# Size-exclusion complex fractions of human HEK293T cells lacking AIFM1 compared with wild type

AIFM1 is an NADH-binding, FAD-dependent oxidoreductase of the mitochondrial intermembrane space. It forms a stable complex with MIA40 (CHCHD4), the central component of the mitochondrial disulfide relay that imports proteins into this space. Native lysates of AIFM1 knockout and wild-type HEK293T cells were separated by gel filtration. The fractions where the AIFM1 complex elutes (about 100–200 kDa) were compared by label-free proteomics to find proteins that leave this size range when AIFM1 is missing.

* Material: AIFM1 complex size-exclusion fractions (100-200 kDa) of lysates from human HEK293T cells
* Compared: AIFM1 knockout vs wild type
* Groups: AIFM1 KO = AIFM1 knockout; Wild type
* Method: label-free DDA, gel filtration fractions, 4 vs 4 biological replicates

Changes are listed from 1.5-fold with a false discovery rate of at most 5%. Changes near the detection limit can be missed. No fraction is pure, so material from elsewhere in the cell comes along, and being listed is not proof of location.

Of 1488 proteins compared, 77 were higher and 92 lower in “AIFM1 KO” than in “Wild type”.

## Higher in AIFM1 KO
{"symbol": "ARCN1", "description": "Coatomer subunit delta", "fold_change": "5.7-fold", "q": 0.03}
{"symbol": "ANK2", "description": "Ankyrin-2", "fold_change": "2.2-fold", "q": 0.02}
{"symbol": "ECPAS", "description": "Proteasome adapter and scaffold protein ECM29", "fold_change": "2.1-fold", "q": 0.03}
{"symbol": "COPG1", "description": "Coatomer subunit gamma-1", "fold_change": "2-fold", "q": 0.05}
{"symbol": "LMNA", "description": "Prelamin-A/C", "fold_change": "1.9-fold", "q": "5e-05"}
{"symbol": "RPL9", "description": "Large ribosomal subunit protein uL6", "fold_change": "1.8-fold", "q": 0.02}
{"symbol": "ACAD9", "description": "Complex I assembly factor ACAD9, mitochondrial", "fold_change": "1.8-fold", "q": 0.02}
{"symbol": "USO1", "description": "General vesicular transport factor p115", "fold_change": "1.8-fold", "q": 0.04}
{"symbol": "NUP205", "description": "Nuclear pore complex protein Nup205", "fold_change": "1.7-fold", "q": 0.01}
{"symbol": "EPRS1", "description": "Bifunctional glutamate/proline--tRNA ligase", "fold_change": "1.7-fold", "q": 0.02}
{"symbol": "IPO5", "description": "Importin-5", "fold_change": "1.7-fold", "q": 0.02}
{"symbol": "RPL10/RPL10L", "description": "Large ribosomal subunit protein uL16", "fold_change": "1.6-fold", "q": 0.02}
{"symbol": "BAG3", "description": "BAG family molecular chaperone regulator 3", "fold_change": "1.6-fold", "q": 0.008}
{"symbol": "USP11", "description": "Ubiquitin carboxyl-terminal hydrolase 11", "fold_change": "1.6-fold", "q": 0.05}
{"symbol": "IPO7", "description": "Importin-7", "fold_change": "1.6-fold", "q": 0.04}
{"symbol": "POLA2", "description": "DNA polymerase alpha subunit B", "fold_change": "1.6-fold", "q": 0.02}
{"symbol": "COPB2", "description": "Coatomer subunit beta'", "fold_change": "1.6-fold", "q": 0.02}
{"symbol": "PFKP", "description": "ATP-dependent 6-phosphofructokinase, platelet type", "fold_change": "1.6-fold", "q": 0.01}
{"symbol": "PRMT5", "description": "Protein arginine N-methyltransferase 5", "fold_change": "1.5-fold", "q": 0.05}
{"symbol": "CAND2", "description": "Cullin-associated NEDD8-dissociated protein 2", "fold_change": "1.5-fold", "q": 0.02}
{"symbol": "COPA", "description": "Coatomer subunit alpha", "fold_change": "1.5-fold", "q": 0.04}
{"symbol": "GCN1", "description": "Stalled ribosome sensor GCN1", "fold_change": "1.5-fold", "q": 0.02}

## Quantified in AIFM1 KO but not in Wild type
{"gene": "RPL29", "description": "Large ribosomal subunit protein eL29", "replicates_detected": "4/4"}
{"gene": "RPL13", "description": "Large ribosomal subunit protein eL13", "replicates_detected": "4/4"}
{"gene": "DPY30", "description": "Protein dpy-30 homolog", "replicates_detected": "4/4"}
{"gene": "HNRNPDL", "description": "Heterogeneous nuclear ribonucleoprotein D-like", "replicates_detected": "4/4"}
{"gene": "RPL4", "description": "Large ribosomal subunit protein uL4", "replicates_detected": "4/4"}
{"gene": "RPL8", "description": "Large ribosomal subunit protein uL2", "replicates_detected": "4/4"}
{"gene": "USP24", "description": "Ubiquitin carboxyl-terminal hydrolase 24", "replicates_detected": "4/4"}
{"gene": "RPL19", "description": "Large ribosomal subunit protein eL19", "replicates_detected": "4/4"}
{"gene": "VPS16", "description": "Vacuolar protein sorting-associated protein 16 homolog", "replicates_detected": "4/4"}
{"gene": "MAD1L1", "description": "Mitotic spindle assembly checkpoint protein MAD1", "replicates_detected": "4/4"}
{"gene": "DIAPH1", "description": "Protein diaphanous homolog 1", "replicates_detected": "4/4"}
{"gene": "MRPL12", "description": "Large ribosomal subunit protein bL12m", "replicates_detected": "4/4"}
{"gene": "NFS1", "description": "Cysteine desulfurase", "replicates_detected": "4/4"}
{"gene": "CHTF18", "description": "Chromosome transmission fidelity protein 18 homolog", "replicates_detected": "4/4"}
{"gene": "MARCKSL1", "description": "MARCKS-related protein", "replicates_detected": "4/4"}
{"gene": "EXOSC8", "description": "Exosome complex component RRP43", "replicates_detected": "4/4"}
{"gene": "RPL32", "description": "Large ribosomal subunit protein eL32", "replicates_detected": "4/4"}
{"gene": "TLE3", "description": "Transducin-like enhancer protein 3", "replicates_detected": "4/4"}
{"gene": "ALDH1B1", "description": "Aldehyde dehydrogenase X, mitochondrial", "replicates_detected": "4/4"}
{"gene": "USP9X", "description": "Ubiquitin carboxyl-terminal hydrolase 9X", "replicates_detected": "4/4"}
{"gene": "PXN", "description": "Paxillin", "replicates_detected": "4/4"}
{"gene": "TAPBP", "description": "Tapasin", "replicates_detected": "4/4"}
{"gene": "GPHN", "description": "Gephyrin", "replicates_detected": "4/4"}
{"gene": "ACBD3", "description": "Golgi resident protein GCP60", "replicates_detected": "4/4"}
{"gene": "CCDC93", "description": "Coiled-coil domain-containing protein 93", "replicates_detected": "4/4"}
{"gene": "STT3B", "description": "Dolichyl-diphosphooligosaccharide--protein glycosyltransferase subunit STT3B", "replicates_detected": "4/4"}
{"gene": "B3GAT3", "description": "Galactosylgalactosylxylosylprotein 3-beta-glucuronosyltransferase 3", "replicates_detected": "4/4"}
{"gene": "VPS51", "description": "Vacuolar protein sorting-associated protein 51 homolog", "replicates_detected": "4/4"}
{"gene": "CUL5", "description": "Cullin-5", "replicates_detected": "4/4"}
{"gene": "RECQL", "description": "ATP-dependent DNA helicase Q1", "replicates_detected": "4/4"}
{"gene": "VPS11", "description": "Vacuolar protein sorting-associated protein 11 homolog", "replicates_detected": "4/4"}
{"gene": "TLE5", "description": "TLE family member 5", "replicates_detected": "4/4"}
{"gene": "DMD", "description": "Dystrophin", "replicates_detected": "4/4"}
{"gene": "OXA1L", "description": "Mitochondrial inner membrane protein OXA1L", "replicates_detected": "4/4"}
{"gene": "WDR62", "description": "WD repeat-containing protein 62", "replicates_detected": "4/4"}
{"gene": "APPL2", "description": "DCC-interacting protein 13-beta", "replicates_detected": "4/4"}
{"gene": "CC2D1B", "description": "Coiled-coil and C2 domain-containing protein 1B", "replicates_detected": "4/4"}
{"gene": "RDX", "description": "Radixin", "replicates_detected": "4/4"}
{"gene": "ARHGAP5", "description": "Rho GTPase-activating protein 5", "replicates_detected": "4/4"}
{"gene": "ECSIT", "description": "Evolutionarily conserved signaling intermediate in Toll pathway, mitochondrial", "replicates_detected": "4/4"}
{"gene": "PIP4K2A", "description": "Phosphatidylinositol 5-phosphate 4-kinase type-2 alpha", "replicates_detected": "4/4"}
{"gene": "CCDC117", "description": "Coiled-coil domain-containing protein 117", "replicates_detected": "4/4"}
{"gene": "TARBP1", "description": "tRNA (guanosine(18)-2'-O)-methyltransferase TARBP1", "replicates_detected": "4/4"}
{"gene": "INTS9", "description": "Integrator complex subunit 9", "replicates_detected": "4/4"}
{"gene": "COMMD2", "description": "COMM domain-containing protein 2", "replicates_detected": "4/4"}
{"gene": "INF2", "description": "Inverted formin-2", "replicates_detected": "4/4"}
{"gene": "RILPL1", "description": "RILP-like protein 1", "replicates_detected": "4/4"}
{"gene": "OPA3", "description": "Optic atrophy 3 protein", "replicates_detected": "4/4"}
{"gene": "DHPS", "description": "Deoxyhypusine synthase", "replicates_detected": "4/4"}
{"gene": "HK2", "description": "Hexokinase-2", "replicates_detected": "4/4"}
{"gene": "RPS18", "description": "Small ribosomal subunit protein uS13", "replicates_detected": "4/4"}
{"gene": "DIAPH2", "description": "Protein diaphanous homolog 2", "replicates_detected": "4/4"}
{"gene": "DLG1", "description": "Disks large homolog 1", "replicates_detected": "4/4"}
{"gene": "DLST", "description": "Dihydrolipoyllysine-residue succinyltransferase component of 2-oxoglutarate dehydrogenase complex, mitochondrial", "replicates_detected": "4/4"}
{"gene": "SKIC3", "description": "Superkiller complex protein 3", "replicates_detected": "4/4"}

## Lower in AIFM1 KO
{"symbol": "UQCRH", "name": "Cytochrome b-c1 complex subunit 6, mitochondrial", "fold_change": "5.1-fold", "q": "1e-06"}
{"symbol": "SMARCAD1", "name": "SWI/SNF-related matrix-associated actin-dependent regulator of chromatin subfamily A containing DEAD/H box 1", "fold_change": "4.7-fold", "q": "5e-05"}
{"symbol": "PARP1", "name": "Poly [ADP-ribose] polymerase 1", "fold_change": "4.1-fold", "q": 0.03}
{"symbol": "UQCRC1", "name": "Cytochrome b-c1 complex subunit 1, mitochondrial", "fold_change": "3.4-fold", "q": "1e-06"}
{"symbol": "PHF6", "name": "PHD finger protein 6", "fold_change": "3.2-fold", "q": 0.004}
{"symbol": "NOP10", "name": "H/ACA ribonucleoprotein complex subunit 3", "fold_change": "2.6-fold", "q": 0.01}
{"symbol": "UQCRC2", "name": "Cytochrome b-c1 complex subunit 2, mitochondrial", "fold_change": "2.5-fold", "q": "9e-06"}
{"symbol": "SEC63", "name": "Translocation protein SEC63 homolog", "fold_change": "2.4-fold", "q": 0.009}
{"symbol": "TBC1D10B", "name": "TBC1 domain family member 10B", "fold_change": "2.3-fold", "q": 0.03}
{"symbol": "SRSF11", "name": "Serine/arginine-rich splicing factor 11", "fold_change": "2.3-fold", "q": 0.02}
{"symbol": "SLC25A3", "name": "Solute carrier family 25 member 3", "fold_change": "2-fold", "q": 0.001}
{"symbol": "AMOT", "name": "Angiomotin", "fold_change": "2-fold", "q": 0.004}
{"symbol": "CYC1", "name": "Cytochrome c1, heme protein, mitochondrial", "fold_change": "2-fold", "q": 0.005}
{"symbol": "HTATSF1", "name": "17S U2 SnRNP complex component HTATSF1", "fold_change": "1.9-fold", "q": 0.0002}
{"symbol": "CUL4B", "name": "Cullin-4B", "fold_change": "1.9-fold", "q": 0.0007}
{"symbol": "WDR44", "name": "WD repeat-containing protein 44", "fold_change": "1.9-fold", "q": 0.0007}
{"symbol": "CCDC47", "name": "PAT complex subunit CCDC47", "fold_change": "1.9-fold", "q": 0.0006}
{"symbol": "PGRMC1", "name": "Membrane-associated progesterone receptor component 1", "fold_change": "1.9-fold", "q": 0.003}
{"symbol": "PUF60", "name": "Poly(U)-binding-splicing factor PUF60", "fold_change": "1.9-fold", "q": 0.02}
{"symbol": "GTF2F2", "name": "General transcription factor IIF subunit 2", "fold_change": "1.8-fold", "q": 0.02}
{"symbol": "SRRM1", "name": "Serine/arginine repetitive matrix protein 1", "fold_change": "1.7-fold", "q": 0.03}
{"symbol": "SRSF1", "name": "Serine/arginine-rich splicing factor 1", "fold_change": "1.7-fold", "q": 0.04}
{"symbol": "SPART", "name": "Spartin", "fold_change": "1.7-fold", "q": 0.02}
{"symbol": "PKM", "name": "Pyruvate kinase PKM", "fold_change": "1.7-fold", "q": 0.001}
{"symbol": "SRSF3", "name": "Serine/arginine-rich splicing factor 3", "fold_change": "1.7-fold", "q": 0.02}
{"symbol": "CAMLG", "name": "Guided entry of tail-anchored proteins factor CAMLG", "fold_change": "1.6-fold", "q": 0.03}
{"symbol": "LRRC59", "name": "Leucine-rich repeat-containing protein 59", "fold_change": "1.6-fold", "q": 0.05}
{"symbol": "POLD2", "name": "DNA polymerase delta subunit 2", "fold_change": "1.6-fold", "q": 0.02}
{"symbol": "HAX1", "name": "HCLS1-associated protein X-1", "fold_change": "1.6-fold", "q": 0.02}
{"symbol": "GSPT1/GSPT2", "name": "Eukaryotic peptide chain release factor GTP-binding subunit ERF3A", "fold_change": "1.6-fold", "q": 0.009}
{"symbol": "RAD18", "name": "E3 ubiquitin-protein ligase RAD18", "fold_change": "1.6-fold", "q": 0.05}
{"symbol": "BAIAP2L1", "name": "BAR/IMD domain-containing adapter protein 2-like 1", "fold_change": "1.6-fold", "q": 0.02}
{"symbol": "RPS20", "name": "Small ribosomal subunit protein uS10", "fold_change": "1.5-fold", "q": 0.02}
{"symbol": "TCERG1", "name": "Transcription elongation regulator 1", "fold_change": "1.5-fold", "q": 0.01}
{"symbol": "MAP4K4", "name": "Mitogen-activated protein kinase kinase kinase kinase 4", "fold_change": "1.5-fold", "q": 0.05}

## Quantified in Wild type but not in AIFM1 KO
{"symbol": "COX7B", "protein_name": "Cytochrome c oxidase subunit 7B, mitochondrial", "replicates_detected": "4/4"}
{"symbol": "AK2", "protein_name": "Adenylate kinase 2, mitochondrial", "replicates_detected": "4/4"}
{"symbol": "UQCRB", "protein_name": "Cytochrome b-c1 complex subunit 7", "replicates_detected": "4/4"}
{"symbol": "CHCHD4", "protein_name": "Mitochondrial intermembrane space import and assembly protein 40", "replicates_detected": "4/4"}
{"symbol": "SPDL1", "protein_name": "Protein Spindly", "replicates_detected": "4/4"}
{"symbol": "PRRC2C", "protein_name": "Protein PRRC2C", "replicates_detected": "4/4"}
{"symbol": "PHAX", "protein_name": "Phosphorylated adapter RNA export protein", "replicates_detected": "4/4"}
{"symbol": "SCO2", "protein_name": "Protein SCO2 homolog, mitochondrial", "replicates_detected": "4/4"}
{"symbol": "UQCRQ", "protein_name": "Cytochrome b-c1 complex subunit 8", "replicates_detected": "4/4"}
{"symbol": "YWHAB", "protein_name": "14-3-3 protein beta/alpha", "replicates_detected": "4/4"}
{"symbol": "NEFM", "protein_name": "Neurofilament medium polypeptide", "replicates_detected": "4/4"}
{"symbol": "PARD6B/PARD6G", "protein_name": "Partitioning defective 6 homolog beta", "replicates_detected": "4/4"}
{"symbol": "PLCL2", "protein_name": "Inactive phospholipase C-like protein 2", "replicates_detected": "4/4"}
{"symbol": "TXN", "protein_name": "Thioredoxin", "replicates_detected": "4/4"}
{"symbol": "RAF1", "protein_name": "RAF proto-oncogene serine/threonine-protein kinase", "replicates_detected": "4/4"}
{"symbol": "SLC7A1", "protein_name": "High affinity cationic amino acid transporter 1", "replicates_detected": "4/4"}
{"symbol": "SREK1", "protein_name": "Splicing regulatory glutamine/lysine-rich protein 1", "replicates_detected": "4/4"}
{"symbol": "RPS29", "protein_name": "Small ribosomal subunit protein uS14", "replicates_detected": "4/4"}
{"symbol": "TIMM13", "protein_name": "Mitochondrial import inner membrane translocase subunit Tim13", "replicates_detected": "4/4"}
{"symbol": "CNOT3", "protein_name": "CCR4-NOT transcription complex subunit 3", "replicates_detected": "4/4"}
{"symbol": "CDK7", "protein_name": "Cyclin-dependent kinase 7", "replicates_detected": "4/4"}
{"symbol": "TIMM10", "protein_name": "Mitochondrial import inner membrane translocase subunit Tim10", "replicates_detected": "4/4"}
{"symbol": "WASF2", "protein_name": "Actin-binding protein WASF2", "replicates_detected": "4/4"}
{"symbol": "LSG1", "protein_name": "Large subunit GTPase 1 homolog", "replicates_detected": "4/4"}
{"symbol": "ABCF1", "protein_name": "ATP-binding cassette sub-family F member 1", "replicates_detected": "4/4"}
{"symbol": "CERS2", "protein_name": "Ceramide synthase 2", "replicates_detected": "4/4"}
{"symbol": "APP", "protein_name": "Amyloid-beta precursor protein", "replicates_detected": "4/4"}
{"symbol": "PUM2", "protein_name": "Pumilio homolog 2", "replicates_detected": "4/4"}
{"symbol": "INIP", "protein_name": "SOSS complex subunit C", "replicates_detected": "4/4"}
{"symbol": "EXOSC9", "protein_name": "Exosome complex component RRP45", "replicates_detected": "4/4"}
{"symbol": "ZNF598", "protein_name": "E3 ubiquitin-protein ligase ZNF598", "replicates_detected": "4/4"}
{"symbol": "HELLS", "protein_name": "Lymphoid-specific helicase", "replicates_detected": "4/4"}
{"symbol": "NDUFS1", "protein_name": "NADH-ubiquinone oxidoreductase 75 kDa subunit, mitochondrial", "replicates_detected": "4/4"}
{"symbol": "CYB5R3", "protein_name": "NADH-cytochrome b5 reductase 3", "replicates_detected": "4/4"}
{"symbol": "ARHGEF2", "protein_name": "Rho guanine nucleotide exchange factor 2", "replicates_detected": "4/4"}
{"symbol": "DACH1", "protein_name": "Dachshund homolog 1", "replicates_detected": "4/4"}
{"symbol": "STIM1", "protein_name": "Stromal interaction molecule 1", "replicates_detected": "4/4"}
{"symbol": "POU2F1", "protein_name": "POU domain, class 2, transcription factor 1", "replicates_detected": "4/4"}
{"symbol": "BCR", "protein_name": "Breakpoint cluster region protein", "replicates_detected": "4/4"}
{"symbol": "LRATD2", "protein_name": "Protein LRATD2", "replicates_detected": "4/4"}
{"symbol": "TXNDC15", "protein_name": "Thioredoxin domain-containing protein 15", "replicates_detected": "4/4"}
{"symbol": "TIMM10B", "protein_name": "Mitochondrial import inner membrane translocase subunit Tim10 B", "replicates_detected": "4/4"}
{"symbol": "DICER1", "protein_name": "Endoribonuclease Dicer", "replicates_detected": "4/4"}
{"symbol": "PSIP1", "protein_name": "PC4 and SFRS1-interacting protein", "replicates_detected": "4/4"}
{"symbol": "TIMM23", "protein_name": "Mitochondrial import inner membrane translocase subunit Tim23", "replicates_detected": "4/4"}
{"symbol": "NCKIPSD", "protein_name": "NCK-interacting protein with SH3 domain", "replicates_detected": "4/4"}
{"symbol": "DARS1", "protein_name": "Aspartate--tRNA ligase, cytoplasmic", "replicates_detected": "4/4"}
{"symbol": "HGH1", "protein_name": "Protein HGH1 homolog", "replicates_detected": "4/4"}
{"symbol": "UNC13B", "protein_name": "Protein unc-13 homolog B", "replicates_detected": "4/4"}
{"symbol": "SPTLC2", "protein_name": "Serine palmitoyltransferase 2", "replicates_detected": "4/4"}
{"symbol": "PI4KA", "protein_name": "Phosphatidylinositol 4-kinase alpha", "replicates_detected": "4/4"}
{"symbol": "ACADVL", "protein_name": "Very long-chain specific acyl-CoA dehydrogenase, mitochondrial", "replicates_detected": "4/4"}
{"symbol": "EFL1", "protein_name": "Elongation factor-like GTPase 1", "replicates_detected": "4/4"}
{"symbol": "PSME1", "protein_name": "Proteasome activator complex subunit 1", "replicates_detected": "4/4"}
{"symbol": "CRTC2", "protein_name": "CREB-regulated transcription coactivator 2", "replicates_detected": "4/4"}
{"symbol": "NDUFA13", "protein_name": "NADH dehydrogenase [ubiquinone] 1 alpha subcomplex subunit 13", "replicates_detected": "4/4"}
{"symbol": "RBM27", "protein_name": "RNA-binding protein 27", "replicates_detected": "4/4"}

CHCHD4, adenylate kinase 2 (AK2), COX7B and the complex III subunits UQCRB and UQCRQ were detected only in wild-type fractions. Other complex III subunits (UQCRH, UQCRC1, UQCRC2, CYC1) also fall, suggesting these proteins co-migrate with AIFM1 when it is present. A drop here reflects a shift out of this size window and need not mean lower total cellular levels; the knockout is a single CRISPR-derived line, so some of the smaller changes may be clonal.